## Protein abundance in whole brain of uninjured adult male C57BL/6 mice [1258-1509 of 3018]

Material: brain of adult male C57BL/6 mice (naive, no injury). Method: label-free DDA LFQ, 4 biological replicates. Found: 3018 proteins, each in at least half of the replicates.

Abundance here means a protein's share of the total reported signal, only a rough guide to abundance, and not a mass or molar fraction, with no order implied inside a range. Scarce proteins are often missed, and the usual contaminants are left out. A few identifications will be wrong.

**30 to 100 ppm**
Abce1 (ATP-binding cassette sub-family E member 1) [P61222]; Acadsb (Short/branched chain specific acyl-CoA dehydrogenase, mitochondrial) [Q9DBL1]; Acadvl (Very long-chain specific acyl-CoA dehydrogenase, mitochondrial) [P50544]; Acot1 (Acyl-coenzyme A thioesterase 1) [O55137]; Acsl1 (Long-chain-fatty-acid--CoA ligase 1) [P41216]; Acss1 (Acetyl-coenzyme A synthetase 2-like, mitochondrial) [Q99NB1]; Actr10 (Actin-related protein 10) [Q9QZB7]; Acyp1 (Acylphosphatase-1) [P56376]; Adcy9 (Adenylate cyclase type 9) [P51830]; Adgrl1 (Adhesion G protein-coupled receptor L1) [Q80TR1]; Adss1 (Adenylosuccinate synthetase isozyme 1) [P28650]; Agap3 (Arf-GAP with GTPase, ANK repeat and PH domain-containing protein 3) [Q8VHH5]; Aimp1 (Aminoacyl tRNA synthase complex-interacting multifunctional protein 1) [P31230]; Aldh1b1 (Aldehyde dehydrogenase X, mitochondrial) [Q9CZS1]; Ampd2 (AMP deaminase 2) [Q9DBT5]; Ap1m1 (AP-1 complex subunit mu-1) [P35585]; Arhgap35 (Rho GTPase-activating protein 35) [Q91YM2]; Arhgef7 (Rho guanine nucleotide exchange factor 7) [Q9ES28]; Arl6ip5 (PRA1 family protein 3) [Q8R5J9].
Armc10 (Armadillo repeat-containing protein 10) [Q9D0L7]; Arpc5 (Actin-related protein 2/3 complex subunit 5) [Q9CPW4]; Asap1 (Arf-GAP with SH3 domain, ANK repeat and PH domain-containing protein 1) [Q9QWY8]; Aspa (Aspartoacylase) [Q8R3P0]; Astn1 (Astrotactin-1) [Q61137]; Atad1 (Outer mitochondrial transmembrane helix translocase) [Q9D5T0]; Atad3a (ATPase family AAA domain-containing protein 3A) [Q925I1]; Atp6ap1 (V-type proton ATPase subunit S1) [Q9R1Q9]; Atp6v1g1 (V-type proton ATPase subunit G 1) [Q9CR51]; Atxn10 (Ataxin-10) [P28658]; Blvra (Biliverdin reductase A) [Q9CY64]; Brsk2 (Serine/threonine-protein kinase BRSK2) [Q69Z98]; Calu (Calumenin) [O35887]; Capza1 (F-actin-capping protein subunit alpha-1) [P47753]; Cars1 (Cysteine--tRNA ligase, cytoplasmic) [Q9ER72]; Cd82 (CD82 antigen) [P40237]; Cd9 (CD9 antigen) [P40240]; Cdc37 (Hsp90 co-chaperone Cdc37) [Q61081]; Cdc42bpb (Serine/threonine-protein kinase MRCK beta) [Q7TT50].
Cdipt (CDP-diacylglycerol--inositol 3-phosphatidyltransferase) [Q8VDP6]; Cnpy2 (Protein canopy homolog 2) [Q9QXT0]; Cntfr (Ciliary neurotrophic factor receptor subunit alpha) [O88507]; Cntn2 (Contactin-2) [Q61330]; Comt (Catechol O-methyltransferase) [O88587]; Copb1 (Coatomer subunit beta) [Q9JIF7]; Copb2 (Coatomer subunit beta') [O55029]; Cops7a (COP9 signalosome complex subunit 7a) [Q9CZ04]; Coro7 (Coronin-7) [Q9D2V7]; Cpne5 (Copine-5) [Q8JZW4]; Cryz (Quinone oxidoreductase) [P47199]; Csde1 (Cold shock domain-containing protein E1) [Q91W50]; Cst3 (Cystatin-C) [P21460]; Cul1 (Cullin-1) [Q9WTX6]; Cul5 (Cullin-5) [Q9D5V5]; Cuta (Protein CutA) [Q9CQ89]; Cyb5r1 (NADH-cytochrome b5 reductase 1) [Q9DB73]; Cyfip1 (Cytoplasmic FMR1-interacting protein 1) [Q7TMB8]; Cyp46a1 (Cholesterol 24-hydroxylase) [Q9WVK8].
Dapk1 (Death-associated protein kinase 1) [Q80YE7]; Dazap1 (DAZ-associated protein 1) [Q9JII5]; Dclk2 (Serine/threonine-protein kinase DCLK2) [Q6PGN3]; Dctn4 (Dynactin subunit 4) [Q8CBY8]; Ddost (Dolichyl-diphosphooligosaccharide--protein glycosyltransferase 48 kDa subunit) [O54734]; Dip2b (Disco-interacting protein 2 homolog B) [Q3UH60]; Dpp3 (Dipeptidyl peptidase 3) [Q99KK7]; Ehd1 (EH domain-containing protein 1) [Q9WVK4]; Eif1 (Eukaryotic translation initiation factor 1) [P48024]; Eif2s1 (Eukaryotic translation initiation factor 2 subunit 1) [Q6ZWX6]; Eif3b (Eukaryotic translation initiation factor 3 subunit B) [Q8JZQ9]; Eif4g1 (Eukaryotic translation initiation factor 4 gamma 1) [Q6NZJ6]; Elavl1 (ELAV-like protein 1) [P70372]; Elavl4 (ELAV-like protein 4) [Q61701]; Eloc (Elongin-C) [P83940]; Ensa (Alpha-endosulfine) [P60840]; Ephx2 (Bifunctional epoxide hydrolase 2) [P34914]; Epm2aip1 (EPM2A-interacting protein 1) [Q8VEH5]; Erh (Enhancer of rudimentary homolog) [P84089].
Erp29 (Endoplasmic reticulum resident protein 29) [P57759]; Etf1 (Eukaryotic peptide chain release factor subunit 1) [Q8BWY3]; Exog (Nuclease EXOG, mitochondrial) [Q8C163]; Fabp7 (Fatty acid-binding protein, brain) [P51880]; Fdps (Farnesyl pyrophosphate synthase) [Q920E5]; Fech (Ferrochelatase, mitochondrial) [P22315]; Fermt2 (Fermitin family homolog 2) [Q8CIB5]; Fgf12 (Fibroblast growth factor 12) [P61329]; Fkbp2 (Peptidyl-prolyl cis-trans isomerase FKBP2) [P45878]; Fkbp4 (Peptidyl-prolyl cis-trans isomerase FKBP4) [P30416]; Fkbp8 (Peptidyl-prolyl cis-trans isomerase FKBP8) [O35465]; Fsd1 (Fibronectin type III and SPRY domain-containing protein 1) [Q7TPM6]; G3bp2 (Ras GTPase-activating protein-binding protein 2) [P97379]; Gaa (Lysosomal alpha-glucosidase) [P70699]; Gabarapl2 (Gamma-aminobutyric acid receptor-associated protein-like 2) [P60521]; Gabbr1 (Gamma-aminobutyric acid type B receptor subunit 1) [Q9WV18]; Gart (Trifunctional purine biosynthetic protein adenosine-3) [Q64737]; Gclc (Glutamate--cysteine ligase catalytic subunit) [P97494]; Glrx (Glutaredoxin-1) [Q9QUH0].
Gna13 (Guanine nucleotide-binding protein subunit alpha-13) [P27601]; Gnl1 (Guanine nucleotide-binding protein-like 1) [P36916]; Gnpda1 (Glucosamine-6-phosphate deaminase 1) [O88958]; Gpx1 (Glutathione peroxidase 1) [P11352]; Gpx4 (Phospholipid hydroperoxide glutathione peroxidase GPX4) [O70325]; Gripap1 (GRIP1-associated protein 1) [Q8VD04]; Grm2 (Metabotropic glutamate receptor 2) [Q14BI2]; Gsn (Gelsolin) [P13020]; Gstz1 (Maleylacetoacetate isomerase) [Q9WVL0]; Gucy1b1 (Guanylate cyclase soluble subunit beta-1) [O54865]; Guk1 (Guanylate kinase) [Q64520]; Hapln4 (Hyaluronan and proteoglycan link protein 4) [Q80WM4]; Hdgf (Hepatoma-derived growth factor) [P51859]; Hgs (Hepatocyte growth factor-regulated tyrosine kinase substrate) [Q99LI8]; Hnrnpf (Heterogeneous nuclear ribonucleoprotein F) [Q9Z2X1]; Hnrnpul1 (Heterogeneous nuclear ribonucleoprotein U-like protein 1) [Q8VDM6]; Hspg2 (Basement membrane-specific heparan sulfate proteoglycan core protein) [Q05793]; Hycc2 (Hyccin 2) [Q8C729]; Ilf3 (Interleukin enhancer-binding factor 3) [Q9Z1X4].
Isyna1 (Inositol-3-phosphate synthase 1) [Q9JHU9]; Kars1 (Lysine--tRNA ligase) [Q99MN1]; Kctd12 (BTB/POZ domain-containing protein KCTD12) [Q6WVG3]; Kctd16 (BTB/POZ domain-containing protein KCTD16) [Q5DTY9]; Kgd4 (Alpha-ketoglutarate dehydrogenase component 4) [Q9CQX8]; Lgi3 (Leucine-rich repeat LGI family member 3) [Q8K406]; Lin7a (Protein lin-7 homolog A) [Q8JZS0]; Lrrc57 (Leucine-rich repeat-containing protein 57) [Q9D1G5]; Lxn (Latexin) [P70202]; Ly6h (Lymphocyte antigen 6H) [Q9WUC3]; Map1s (Microtubule-associated protein 1S) [Q8C052]; Mapk8ip3 (C-Jun-amino-terminal kinase-interacting protein 3) [Q9ESN9]; Mccc1 (Methylcrotonoyl-CoA carboxylase subunit alpha, mitochondrial) [Q99MR8]; Mcts1 (Malignant T-cell-amplified sequence 1) [Q9DB27]; Micos13 (MICOS complex subunit MIC13) [Q8R404]; Mink1 (Misshapen-like kinase 1) [Q9JM52]; Mob4 (MOB-like protein phocein) [Q6PEB6]; Mpc1 (Mitochondrial pyruvate carrier 1) [P63030]; Mras (Ras-related protein M-Ras) [O08989].
Mtarc2 (Mitochondrial amidoxime reducing component 2) [Q922Q1]; Mtor (Serine/threonine-protein kinase mTOR) [Q9JLN9]; Myo6 (Unconventional myosin-VI) [Q64331]; Nae1 (NEDD8-activating enzyme E1 regulatory subunit) [Q8VBW6]; Nampt (Nicotinamide phosphoribosyltransferase) [Q99KQ4]; Nckipsd (NCK-interacting protein with SH3 domain) [Q9ESJ4]; Ndufa7 (NADH dehydrogenase [ubiquinone] 1 alpha subcomplex subunit 7) [Q9Z1P6]; Necab2 (N-terminal EF-hand calcium-binding protein 2) [Q91ZP9]; Nptx1 (Neuronal pentraxin-1) [Q62443]; Numbl (Numb-like protein) [O08919]; Pa2g4 (Proliferation-associated protein 2G4) [P50580]; Pak2 (Serine/threonine-protein kinase PAK 2) [Q8CIN4]; Pck2 (Phosphoenolpyruvate carboxykinase [GTP], mitochondrial) [Q8BH04]; Pdcd10 (Programmed cell death protein 10) [Q8VE70]; Pex5l (PEX5-related protein) [Q8C437]; Phactr1 (Phosphatase and actin regulator 1) [Q2M3X8]; Pitpnm1 (Membrane-associated phosphatidylinositol transfer protein 1) [O35954]; Plcl2 (Inactive phospholipase C-like protein 2) [Q8K394]; Plpbp (Pyridoxal phosphate homeostasis protein) [Q9Z2Y8].
Plpp3 (Phospholipid phosphatase 3) [Q99JY8]; Ppm1a (Protein phosphatase 1A) [P49443]; Ppm1h (Protein phosphatase 1H) [Q3UYC0]; Ppp2r5c (Serine/threonine-protein phosphatase 2A 56 kDa regulatory subunit gamma isoform) [Q60996]; Prdm16 (Histone-lysine N-methyltransferase PRDM16) [A2A935]; Prkca (Protein kinase C alpha type) [P20444]; Prkcsh (Glucosidase 2 subunit beta) [O08795]; Psmb7 (Proteasome subunit beta type-7) [P70195]; Psmd8 (26S proteasome non-ATPase regulatory subunit 8) [Q9CX56]; Ptgr2 (Prostaglandin reductase 2) [Q8VDQ1]; Ptpra (Receptor-type tyrosine-protein phosphatase alpha) [P18052]; Rab3gap1 (Rab3 GTPase-activating protein catalytic subunit) [Q80UJ7]; Rab3gap2 (Rab3 GTPase-activating protein non-catalytic subunit) [Q8BMG7]; Rap1a (Ras-related protein Rap-1A) [P62835]; Rap1gap2 (Rap1 GTPase-activating protein 2) [Q5SVL6]; Rapgef4 (Rap guanine nucleotide exchange factor 4) [Q9EQZ6]; Rbbp4 (Histone-binding protein RBBP4) [Q60972]; Rdx (Radixin) [P26043]; Rims1 (Regulating synaptic membrane exocytosis protein 1) [Q99NE5].
Rpl11 (Large ribosomal subunit protein uL5) [Q9CXW4]; Rpl13 (Large ribosomal subunit protein eL13) [P47963]; Rpl15 (Large ribosomal subunit protein eL15) [Q9CZM2]; Rpl23 (Large ribosomal subunit protein uL14) [P62830]; Rpl27a (Large ribosomal subunit protein uL15) [P14115]; Rpl5 (Large ribosomal subunit protein uL18) [P47962]; Rpl6 (Large ribosomal subunit protein eL6) [P47911]; Rps11 (Small ribosomal subunit protein uS17) [P62281]; Rps13 (Small ribosomal subunit protein uS15) [P62301]; Rps15a (Small ribosomal subunit protein uS8) [P62245]; Rps16 (Small ribosomal subunit protein uS9) [P14131]; Rps17 (Small ribosomal subunit protein eS17) [P63276]; Rps19 (Small ribosomal subunit protein eS19) [Q9CZX8]; Rps20 (Small ribosomal subunit protein uS10) [P60867]; Rps28 (Small ribosomal subunit protein eS28) [P62858]; Rps5 (Small ribosomal subunit protein uS7) [P97461]; RTRAF (RNA transcription, translation and transport factor protein) [Q9CQE8]; Sacm1l (Phosphatidylinositol-3-phosphatase SAC1) [Q9EP69]; Scrn3 (Secernin-3) [Q3TMH2].
Scyl2 (SCY1-like protein 2) [Q8CFE4]; Sec13 (Protein SEC13 homolog) [Q9D1M0]; Sec14l2 (SEC14-like protein 2) [Q99J08]; Sec23a (Protein transport protein Sec23A) [Q01405]; Serbp1 (SERPINE1 mRNA-binding protein 1) [Q9CY58]; Serpinb6 (Serpin B6) [Q60854]; Setd7 (Histone-lysine N-methyltransferase SETD7) [Q8VHL1]; Sez6l2 (Seizure 6-like protein 2) [Q4V9Z5]; Sf3b3 (Splicing factor 3B subunit 3) [Q921M3]; Sh3bgrl (Adapter Sh3bgrl) [Q9JJU8]; Sh3bgrl2 (SH3 domain-binding glutamic acid-rich-like protein 2) [Q8BG73]; Shank2 (SH3 and multiple ankyrin repeat domains protein 2) [Q80Z38]; Slc1a4 (Neutral amino acid transporter A) [O35874]; Slc25a1 (Tricarboxylate transport protein, mitochondrial) [Q8JZU2]; Slc25a18 (Mitochondrial glutamate carrier 2) [Q9DB41]; Slc38a3 (Sodium-coupled neutral amino acid transporter 3) [Q9DCP2]; Slc39a10 (Zinc transporter ZIP10) [Q6P5F6]; Slc44a1 (Choline transporter-like protein 1) [Q6X893]; Sms (Spermine synthase) [P97355].
Snx1 (Sorting nexin-1) [Q9WV80]; Snx12 (Sorting nexin-12) [O70493]; Snx2 (Sorting nexin-2) [Q9CWK8]; Snx27 (Sorting nexin-27) [Q3UHD6]; Sorbs2 (Sorbin and SH3 domain-containing protein 2) [Q3UTJ2]; Src (Proto-oncogene tyrosine-protein kinase Src) [P05480]; Srm (Spermidine synthase) [Q64674]; Srsf2 (Serine/arginine-rich splicing factor 2) [Q62093]; Ssb (Lupus La protein homolog) [P32067]; Strn (Striatin) [O55106]; Strn4 (Striatin-4) [P58404]; Stx7 (Syntaxin-7) [O70439]; Stxbp5 (Syntaxin-binding protein 5) [Q8K400]; Sub1 (Activated RNA polymerase II transcriptional coactivator p15) [P11031]; Sult4a1 (Sulfotransferase 4A1) [P63046]; Sv2c (Synaptic vesicle glycoprotein 2C) [Q69ZS6]; Syn3 (Synapsin-3) [Q8JZP2]; Synpr (Synaptoporin) [Q8BGN8]; Tfrc (Transferrin receptor protein 1) [Q62351].
Tmed10 (Transmembrane emp24 domain-containing protein 10) [Q9D1D4]; Tmem65 (Transmembrane protein 65) [Q4VAE3]; Tmx2 (Thioredoxin-related transmembrane protein 2) [Q9D710]; Tnpo2 (Transportin-2) [Q99LG2]; Tomm20 (Mitochondrial import receptor subunit TOM20 homolog) [Q9DCC8]; Tomm22 (Mitochondrial import receptor subunit TOM22 homolog) [Q9CPQ3]; Tpd52 (Tumor protein D52) [Q62393]; Tpd52l2 (Tumor protein D54) [Q9CYZ2]; Tsfm (Elongation factor Ts, mitochondrial) [Q9CZR8]; U2af2 (Splicing factor U2AF 65 kDa subunit) [P26369]; Uba6 (Ubiquitin-like modifier-activating enzyme 6) [Q8C7R4]; Ube2i (SUMO-conjugating enzyme UBC9) [P63280]; Ubqln1 (Ubiquilin-1) [Q8R317]; Ufm1 (Ubiquitin-fold modifier 1) [P61961]; Upf1 (Regulator of nonsense transcripts 1) [Q9EPU0]; Usp7 (Ubiquitin carboxyl-terminal hydrolase 7) [Q6A4J8]; Vps45 (Vacuolar protein sorting-associated protein 45) [P97390]; Vps51 (Vacuolar protein sorting-associated protein 51 homolog) [Q3UVL4]; Vta1 (Vacuolar protein sorting-associated protein VTA1 homolog) [Q9CR26].
Wasl (Actin nucleation-promoting factor WASL) [Q91YD9]; Wbp2 (WW domain-binding protein 2) [P97765]; Wdr47 (WD repeat-containing protein 47) [Q8CGF6]; Wipf2 (WAS/WASL-interacting protein family member 2) [Q6PEV3]; Xpo7 (Exportin-7) [Q9EPK7].